== Human mobilized-blood CD34+ cells after 14 days on 2D polystyrene compared with uncultured cells (1 to 211 of 846) ==

CD34-enriched hematopoietic stem and progenitor cells from mobilized peripheral blood of healthy donors were compared before and after two weeks of culture on standard flat polystyrene. The medium contained SCF, TPO, FLT3 ligand and IL-3 and the histone deacetylase inhibitor valproic acid. The comparison captures the combined effect of time in these cytokines, including differentiation of part of the population.

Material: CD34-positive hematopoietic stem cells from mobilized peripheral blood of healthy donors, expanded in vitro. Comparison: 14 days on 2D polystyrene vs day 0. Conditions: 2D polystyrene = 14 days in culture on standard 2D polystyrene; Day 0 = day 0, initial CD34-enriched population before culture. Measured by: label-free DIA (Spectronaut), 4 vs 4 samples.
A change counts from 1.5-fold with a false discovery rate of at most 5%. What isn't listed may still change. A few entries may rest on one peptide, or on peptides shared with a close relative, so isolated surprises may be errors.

Of 6804 proteins compared, 462 were higher and 384 lower in “2D polystyrene” than in “Day 0”.

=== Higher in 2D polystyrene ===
RHAG Ammonium transporter Rh type A [17-fold, 4/4 agree]
AZU1 Azurocidin [10-fold, 4/4 agree]
FCGR2B Low affinity immunoglobulin gamma Fc region receptor II-b [9.2-fold, 4/4 agree]
TPSB2/TPSAB1 Tryptase beta-2 [7.4-fold, 4/4 agree]
TUBB2A Tubulin beta-2A chain [7-fold, 4/4 agree]
SHCBP1 SHC SH2 domain-binding protein 1 [6.8-fold, 4/4 agree]
EPX Eosinophil peroxidase [6.8-fold, 4/4 agree]
PRG2 Bone marrow proteoglycan [6.6-fold, 4/4 agree]
IFT172 Intraflagellar transport protein 172 homolog [6.2-fold, 3/3 agree]
ALOX5AP Arachidonate 5-lipoxygenase-activating protein [6.1-fold, 4/4 agree]
HLA-DMB HLA class II histocompatibility antigen, DM beta chain [5.8-fold, 4/4 agree]
BPI Bactericidal permeability-increasing protein [5.7-fold, 4/4 agree]
GLUL Glutamine synthetase [5.7-fold, 4/4 agree]
GGT1 Glutathione hydrolase 1 proenzyme [5.6-fold, 4/4 agree]
MYL4 Myosin light chain 4 [5.5-fold, 4/4 agree]
CHDH Choline dehydrogenase, mitochondrial [5.5-fold, 4/4 agree]
CPA3 Mast cell carboxypeptidase A [5.5-fold, 4/4 agree]
GM2A Ganglioside GM2 activator [5.4-fold, 4/4 agree]
RNASE2 Non-secretory ribonuclease [5.3-fold, 4/4 agree]
FGF2 Fibroblast growth factor 2 [5.2-fold, 4/4 agree]
AHSP Alpha-hemoglobin-stabilizing protein [5.1-fold, 4/4 agree]
ENTPD1 Ectonucleoside triphosphate diphosphohydrolase 1 [5.1-fold, 4/4 agree]
HCK Tyrosine-protein kinase HCK [5-fold, 4/4 agree]
VMA21 Vacuolar ATPase assembly integral membrane protein VMA21 [4.9-fold, 4/4 agree]
GNG8 Guanine nucleotide-binding protein G(I)/G(S)/G(O) subunit gamma-8 [4.7-fold, 4/4 agree]
SLC67A1 Solute carrier family 67 member A1 [4.7-fold, 4/4 agree]
ACSL4 Long-chain-fatty-acid--CoA ligase 4 [4.7-fold, 4/4 agree]
CALM1 Calmodulin [4.5-fold, 4/4 agree]
QPRT Nicotinate-nucleotide pyrophosphorylase [carboxylating] [4.3-fold, 4/4 agree]
DOK2 Docking protein 2 [4.2-fold, 4/4 agree]
SKAP1 Src kinase-associated phosphoprotein 1 [4.2-fold, 4/4 agree]
SELPLG P-selectin glycoprotein ligand 1 [4.1-fold, 4/4 agree]
LYZ Lysozyme C [4.1-fold, 4/4 agree]
SMIM1 Small integral membrane protein 1 [4.1-fold, 4/4 agree]
HPGD 15-hydroxyprostaglandin dehydrogenase [NAD(+)] [4.1-fold, 4/4 agree]
CALB2 Calretinin [4.1-fold, 4/4 agree]
HYAL3 Hyaluronidase-3 [4.1-fold, 4/4 agree]
AKAP12 A-kinase anchor protein 12 [4-fold, 4/4 agree]
AKR1C2 Aldo-keto reductase family 1 member C2 [4-fold, 4/4 agree]
BCL2L11 Bcl-2-like protein 11 [4-fold, 4/4 agree]
GNG2 Guanine nucleotide-binding protein G(I)/G(S)/G(O) subunit gamma-2 [3.8-fold, 4/4 agree]
LGALS3 Galectin-3 [3.8-fold, 4/4 agree]
SEC14L2 SEC14-like protein 2 [3.8-fold, 4/4 agree]
CLSTN3 Calsyntenin-3 [3.7-fold, 3/3 agree]
TPCN1 Two pore channel protein 1 [3.7-fold, 4/4 agree]
APOBR Apolipoprotein B receptor [3.7-fold, 4/4 agree]
TP53I11 Tumor protein p53-inducible protein 11 [3.7-fold, 4/4 agree]
ATG4A Cysteine protease ATG4A [3.7-fold, 4/4 agree]
RAB44 Ras-related protein Rab-44 [3.6-fold, 4/4 agree]
RAB6B Ras-related protein Rab-6B [3.5-fold, 4/4 agree]
PLAUR Urokinase plasminogen activator surface receptor [3.5-fold, 4/4 agree]
OTULINL Inactive ubiquitin thioesterase OTULINL [3.5-fold, 4/4 agree]
GALNT3 Polypeptide N-acetylgalactosaminyltransferase 3 [3.5-fold, 4/4 agree]
CYP4F12 Cytochrome P450 4F12 [3.5-fold, 4/4 agree]
SERPINB10 Serpin B10 [3.5-fold, 4/4 agree]
SUCNR1 Succinate receptor 1 [3.4-fold, 4/4 agree]
GATM Glycine amidinotransferase, mitochondrial [3.4-fold, 4/4 agree]
S100A11 Protein S100-A11 [3.4-fold, 4/4 agree]
LIPA Lysosomal acid lipase/cholesteryl ester hydrolase [3.4-fold, 4/4 agree]
SLC30A7 Zinc transporter 7 [3.3-fold, 4/4 agree]
ZBTB8OS Protein archease [3.3-fold, 4/4 agree]
SLC17A5 Sialin [3.3-fold, 4/4 agree]
VWA5A von Willebrand factor A domain-containing protein 5A [3.3-fold, 4/4 agree]
FYB1 FYN-binding protein 1 [3.3-fold, 4/4 agree]
KLHL36 Kelch-like protein 36 [3.3-fold, 3/3 agree]
S100A13 Protein S100-A13 [3.2-fold, 4/4 agree]
GALC Galactocerebrosidase [3.2-fold, 4/4 agree]
SPTA1 Spectrin alpha chain, erythrocytic 1 [3.2-fold, 4/4 agree]
HIRA Protein HIRA [3.2-fold, 4/4 agree]
S100A6 Protein S100-A6 [3.2-fold, 4/4 agree]
MPO Myeloperoxidase [3.2-fold, 4/4 agree]
CA1 Carbonic anhydrase 1 [3.2-fold, 4/4 agree]
ENO2 Gamma-enolase [3.2-fold, 4/4 agree]
MNDA Myeloid cell nuclear differentiation antigen [3.1-fold, 4/4 agree]
CORO2A Coronin-2A [3.1-fold, 4/4 agree]
CAMK1 Calcium/calmodulin-dependent protein kinase type 1 [3.1-fold, 4/4 agree]
P4HA1 Prolyl 4-hydroxylase subunit alpha-1 [3.1-fold, 4/4 agree]
PRTN3 Myeloblastin [3.1-fold, 4/4 agree]
HSPG2 Basement membrane-specific heparan sulfate proteoglycan core protein [3.1-fold, 4/4 agree]
ARG2 Arginase-2, mitochondrial [3.1-fold, 4/4 agree]
PPP1R13L RelA-associated inhibitor [3-fold, 4/4 agree]
PROS1 Vitamin K-dependent protein S [3-fold, 4/4 agree]
DHCR7 7-dehydrocholesterol reductase [3-fold, 4/4 agree]
ALOX5 Polyunsaturated fatty acid 5-lipoxygenase [3-fold, 4/4 agree]
LDHD Probable D-lactate dehydrogenase, mitochondrial [3-fold, 4/4 agree]
PIK3CB Phosphatidylinositol 4,5-bisphosphate 3-kinase catalytic subunit beta isoform [3-fold, 4/4 agree]
VSIR V-type immunoglobulin domain-containing suppressor of T-cell activation [2.9-fold, 4/4 agree]
ALDOC Fructose-bisphosphate aldolase C [2.9-fold, 4/4 agree]
GALE UDP-glucose 4-epimerase [2.9-fold, 4/4 agree]
APOE Apolipoprotein E [2.9-fold, 4/4 agree]
CD63 CD63 antigen [2.9-fold, 4/4 agree]
DIPK2A Divergent protein kinase domain 2A [2.9-fold, 4/4 agree]
CTSG Cathepsin G [2.9-fold, 4/4 agree]
TMEM164 Transmembrane protein 164 [2.9-fold, 4/4 agree]
TGFBR2 TGF-beta receptor type-2 [2.8-fold, 4/4 agree]
CD300A CMRF35-like molecule 8 [2.8-fold, 4/4 agree]
MSMO1 Methylsterol monooxygenase 1 [2.8-fold, 4/4 agree]
SLC4A1 Band 3 anion transport protein [2.8-fold, 4/4 agree]
PALLD Palladin [2.8-fold, 4/4 agree]
RTN2 Reticulon-2 [2.8-fold, 4/4 agree]
CPQ Carboxypeptidase Q [2.7-fold, 4/4 agree]
SIGLEC6 Sialic acid-binding Ig-like lectin 6 [2.7-fold, 4/4 agree]

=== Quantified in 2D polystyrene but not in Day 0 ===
FBP2 Fructose-1,6-bisphosphatase isozyme 2 [4/4 replicates]
MME Neprilysin [4/4 replicates]
IL17RB Interleukin-17 receptor B [4/4 replicates]
FCER2 Low affinity immunoglobulin epsilon Fc receptor [4/4 replicates]
UGT3A2 UDP-glucuronosyltransferase 3A2 [4/4 replicates]
NFATC4 Nuclear factor of activated T-cells, cytoplasmic 4 [4/4 replicates]
UBASH3A Ubiquitin-associated and SH3 domain-containing protein A [4/4 replicates]

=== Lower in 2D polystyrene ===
DEFA1/DEFA3 Neutrophil defensin 1 [32-fold, 3/3 agree]
CEP97 Centrosomal protein of 97 kDa [14-fold, 4/4 agree]
ACP3 Prostatic acid phosphatase [12-fold, 4/4 agree]
PNCK Calcium/calmodulin-dependent protein kinase type 1B [7.7-fold, 4/4 agree]
HOXA10 Homeobox protein Hox-A10 [6.5-fold, 4/4 agree]
HMGA2 High mobility group protein HMGI-C [6.4-fold, 4/4 agree]
NUBPL Iron-sulfur cluster transfer protein NUBPL [6-fold, 4/4 agree]
AIF1L Allograft inflammatory factor 1-like [5.7-fold, 3/3 agree]
IFITM3 Interferon-induced transmembrane protein 3 [5.5-fold, 4/4 agree]
DDX28 Probable ATP-dependent RNA helicase DDX28 [5.1-fold, 4/4 agree]
SURF2 Surfeit locus protein 2 [4.9-fold, 2/2 agree]
BIN1 Myc box-dependent-interacting protein 1 [4.9-fold, 4/4 agree]
GUCY1A1 Guanylate cyclase soluble subunit alpha-1 [4.8-fold, 4/4 agree]
CDCA7 Cell division cycle-associated protein 7 [4.8-fold, 4/4 agree]
PHC1 Polyhomeotic-like protein 1 [4.8-fold, 2/2 agree]
LGALS3BP Galectin-3-binding protein [4.8-fold, 3/3 agree]
ERG Transcriptional regulator ERG [4.7-fold, 4/4 agree]
GRAP GRB2-related adapter protein [4.4-fold, 4/4 agree]
MEIS1 Homeobox protein Meis1 [4.3-fold, 4/4 agree]
SELP P-selectin [4.3-fold, 4/4 agree]
ZKSCAN8 Zinc finger protein with KRAB and SCAN domains 8 [4-fold, 4/4 agree]
SHQ1 Protein SHQ1 homolog [3.9-fold, 4/4 agree]
NEGR1 Neuronal growth regulator 1 [3.9-fold, 4/4 agree]
RBPMS RNA-binding protein with multiple splicing [3.9-fold, 3/3 agree]
ZNF593 Zinc finger protein 593 [3.8-fold, 4/4 agree]
SLC39A14 Metal cation symporter ZIP14 [3.7-fold, 4/4 agree]
PTPRCAP Protein tyrosine phosphatase receptor type C-associated protein [3.7-fold, 4/4 agree]
USP13 Ubiquitin carboxyl-terminal hydrolase 13 [3.7-fold, 3/3 agree]
CPNE2 Copine-2 [3.7-fold, 4/4 agree]
VWF von Willebrand factor [3.7-fold, 4/4 agree]
ZNF664 Zinc finger protein 664 [3.6-fold, 3/3 agree]
FHL1 Four and a half LIM domains protein 1 [3.6-fold, 4/4 agree]
TCF4 Transcription factor 4 [3.4-fold, 4/4 agree]
RNF138 E3 ubiquitin-protein ligase RNF138 [3.3-fold, 3/3 agree]
ENGASE Cytosolic endo-beta-N-acetylglucosaminidase [3.2-fold, 4/4 agree]
H3-3A Histone H3.3 [3.2-fold, 4/4 agree]
MED29 Mediator of RNA polymerase II transcription subunit 29 [3.2-fold, 2/2 agree]
PPFIBP1 Liprin-beta-1 [3.1-fold, 4/4 agree]
CACTIN Splicing factor Cactin [3.1-fold, 4/4 agree]
ZSCAN31 Zinc finger and SCAN domain-containing protein 31 [3.1-fold, 3/3 agree]
CNBP CCHC-type zinc finger nucleic acid binding protein [3.1-fold, 4/4 agree]
GBP7 Guanylate-binding protein 7 [3.1-fold, 4/4 agree]
BCL11A BCL11 transcription factor A [3.1-fold, 4/4 agree]
FKBP11 Peptidyl-prolyl cis-trans isomerase FKBP11 [3-fold, 4/4 agree]
RPL39/RPL39P5 Large ribosomal subunit protein eL39 [3-fold, 4/4 agree]
SEPTIN5 Septin-5 [3-fold, 4/4 agree]
AEBP2 Zinc finger protein AEBP2 [3-fold, 3/3 agree]
SLC25A22 Mitochondrial glutamate carrier 1 [3-fold, 4/4 agree]
TENM2 Teneurin-2 [2.9-fold, 4/4 agree]
ING3 Inhibitor of growth protein 3 [2.9-fold, 3/3 agree]
FAHD2B Oxaloacetate tautomerase FAHD2B, mitochondrial [2.8-fold, 2/2 agree]
ETV6 Transcription factor ETV6 [2.8-fold, 4/4 agree]
NRIP1 Nuclear receptor-interacting protein 1 [2.8-fold, 4/4 agree]
SARM1 NAD(+) hydrolase SARM1 [2.8-fold, 4/4 agree]
DTD2 D-aminoacyl-tRNA deacylase 2 [2.8-fold, 4/4 agree]
HNRNPA0 Heterogeneous nuclear ribonucleoprotein A0 [2.7-fold, 4/4 agree]
RPL24 Large ribosomal subunit protein eL24 [2.7-fold, 4/4 agree]
MZB1 Marginal zone B- and B1-cell-specific protein [2.7-fold, 4/4 agree]
ELF2 ETS-related transcription factor Elf-2 [2.7-fold, 3/3 agree]
DNMT3B DNA (cytosine-5)-methyltransferase 3B [2.7-fold, 4/4 agree]
BMI1 Polycomb complex protein BMI-1 [2.6-fold, 4/4 agree]
SSBP2 Single-stranded DNA-binding protein 2 [2.6-fold, 4/4 agree]
TRIM44 Tripartite motif-containing protein 44 [2.6-fold, 4/4 agree]
MACROD1 ADP-ribose glycohydrolase MACROD1 [2.6-fold, 4/4 agree]
YBX3 Y-box-binding protein 3 [2.6-fold, 4/4 agree]
FPGS Folylpolyglutamate synthase, mitochondrial [2.6-fold, 4/4 agree]
KAT5 Histone acetyltransferase KAT5 [2.5-fold, 3/3 agree]
AKNA Microtubule organization protein AKNA [2.5-fold, 3/3 agree]
RRP36 Ribosomal RNA processing protein 36 homolog [2.5-fold, 4/4 agree]
HMGA1 High mobility group protein HMG-I/HMG-Y [2.5-fold, 4/4 agree]
ASB9 Ankyrin repeat and SOCS box protein 9 [2.5-fold, 4/4 agree]
MTERF3 Transcription termination factor 3, mitochondrial [2.5-fold, 4/4 agree]
ZNF280C Zinc finger protein 280C [2.5-fold, 4/4 agree]
RIOK1 Serine/threonine-protein kinase RIO1 [2.5-fold, 4/4 agree]
MRFAP1 MORF4 family-associated protein 1 [2.5-fold, 4/4 agree]
L3MBTL2 Lethal(3)malignant brain tumor-like protein 2 [2.5-fold, 4/4 agree]
RPL36A Large ribosomal subunit protein eL42 [2.4-fold, 4/4 agree]
AMDHD2 N-acetylglucosamine-6-phosphate deacetylase [2.4-fold, 4/4 agree]
DDX27 Probable ATP-dependent RNA helicase DDX27 [2.4-fold, 4/4 agree]
DTL Denticleless protein homolog [2.4-fold, 4/4 agree]
LYL1 Protein lyl-1 [2.4-fold, 4/4 agree]
NSA2 Ribosome biogenesis protein NSA2 homolog [2.4-fold, 4/4 agree]
RANBP6 Ran-binding protein 6 [2.4-fold, 4/4 agree]
PHC2 Polyhomeotic-like protein 2 [2.4-fold, 4/4 agree]
GPATCH4 G patch domain-containing protein 4 [2.4-fold, 4/4 agree]
SETMAR Histone-lysine N-methyltransferase SETMAR [2.4-fold, 4/4 agree]
EIF1 Eukaryotic translation initiation factor 1 [2.3-fold, 4/4 agree]
SAMD1 Sterile alpha motif domain-containing protein 1 [2.3-fold, 4/4 agree]
NME4 Nucleoside diphosphate kinase, mitochondrial [2.3-fold, 4/4 agree]
ARID1B AT-rich interactive domain-containing protein 1B [2.3-fold, 4/4 agree]
SELENOH Selenoprotein H [2.3-fold, 4/4 agree]
ENG Endoglin [2.3-fold, 4/4 agree]
AVEN Cell death regulator Aven [2.3-fold, 4/4 agree]
LLPH Protein LLP homolog [2.3-fold, 4/4 agree]
SIRT1 NAD-dependent protein deacetylase sirtuin-1 [2.3-fold, 4/4 agree]
ISG20L2 Interferon-stimulated 20 kDa exonuclease-like 2 [2.3-fold, 4/4 agree]
TSPYL1 Testis-specific Y-encoded-like protein 1 [2.3-fold, 4/4 agree]
CDCP1 CUB domain-containing protein 1 [2.3-fold, 4/4 agree]
FYTTD1 UAP56-interacting factor [2.3-fold, 4/4 agree]
MGA MAX gene-associated protein [2.3-fold, 4/4 agree]
GPX7 Glutathione peroxidase 7 [2.3-fold, 4/4 agree]
SET Protein SET [2.3-fold, 4/4 agree]

Proteins that rise include erythroid markers (RHAG, AHSP), mast-cell proteases (tryptase, CPA3), eosinophil granule proteins (EPX, PRG2, RNASE2) and neutrophil granule proteins (azurocidin, BPI), consistent with lineage output during culture. Regulators of stem and progenitor identity such as HMGA2, ERG, MEIS1 and HOXA10 fall. Lower neutrophil defensins, P-selectin and alpha-1-acid glycoprotein after culture likely reflect neutrophils, platelets and plasma carried over into the starting preparation, not changes within the progenitors.